## NCU03387, Vesicular-fusion protein SEC18 in Neurospora crassa [Q1K5G2]

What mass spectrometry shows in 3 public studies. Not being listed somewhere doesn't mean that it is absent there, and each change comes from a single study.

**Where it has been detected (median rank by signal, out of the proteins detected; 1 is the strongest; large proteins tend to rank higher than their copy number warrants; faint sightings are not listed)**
  mycelium | #230 of 3600 (1 study)
  conidia | #380 of 3600 (1 study)
  cultured cells | #690 of 3200 (2 studies, 600 to 790)